# mod(mdg4) Modifier of mdg4, Drosophila melanogaster

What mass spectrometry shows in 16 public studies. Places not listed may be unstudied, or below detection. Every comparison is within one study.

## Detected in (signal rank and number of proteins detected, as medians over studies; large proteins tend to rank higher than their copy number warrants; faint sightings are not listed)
  S2 cells (Drosophila melanogaster with Cricket paralysis virus)  rank 880 of 1400 (1 study)
  S2 cells  rank 940 of 1400 (1 study)
  head  rank 2200 of 5300 (3 studies, 590 to 2600)
  S2R+ cells  rank 2600 of 4200 (1 study)
  prepupa  rank 3400 of 6900 (1 study)
  larva  rank 3000 of 5000 (1 study)

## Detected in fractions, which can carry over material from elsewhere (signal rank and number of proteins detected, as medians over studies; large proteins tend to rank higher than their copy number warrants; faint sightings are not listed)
  Kc167 cells, nucleus  rank 160 of 3600 (1 study)
  embryo, nucleus  rank 310 of 3600 (1 study)
  embryo, nuclear matrix  rank 220 of 1300 (1 study)
  ovarian somatic cells, chromatin  rank 210 of 690 (1 study)
  L2-4 cells, chromatin  rank 860 of 3400 (1 study)

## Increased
  P. entomophila infection (6 h) vs uninfected — dissected guts of adult male Drosophila melanogaster — 2.6-fold (n=5)
  P. entomophila infection (16 h) vs uninfected — dissected guts of adult male Drosophila melanogaster — 2.6-fold (n=5)
  P. entomophila infection (16 h) vs uninfected — dissected guts of adult female Drosophila melanogaster — 2.6-fold (n=5)
  0 h RPF vs -4 h RPF — midguts of w1118 Drosophila melanogaster animals — 2-fold (n=4)

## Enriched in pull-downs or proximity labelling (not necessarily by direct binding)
  cytosolic V5-TurboID vs lacZ without TurboID — NeutrAvidin pull-downs of biotinylated proteins from fat body of Drosophila melanogaster larvae 6 h after wing imaginal disc ablation — 34-fold (n=3)
  anti-dCoREST pull-down vs IgG control — anti-dCoREST pull-downs from nuclear extracts of Drosophila melanogaster S2 cells — 160-fold (n=4)
  hangover-FLAG anti-FLAG IP vs untagged control anti-FLAG IP — nuclear extracts of Drosophila S2 cells — 5.7-fold (n=3)